## Felis catus Importin N-terminal domain-containing protein (KPNB1)

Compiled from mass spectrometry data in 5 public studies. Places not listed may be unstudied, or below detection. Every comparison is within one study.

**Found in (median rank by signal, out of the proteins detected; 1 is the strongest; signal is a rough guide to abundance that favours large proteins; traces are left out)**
renal medulla	no. 310 of 2400 (1 study)
renal cortex	no. 350 of 2600 (1 study)
oocytes	no. 630 of 3200 (1 study)
blood serum	no. 550 of 1600 (1 study)
brain	no. 700 of 1300 (1 study)
skeletal muscle	no. 1100 of 2100 (1 study)
connective tissue	no. 1000 of 1800 (1 study)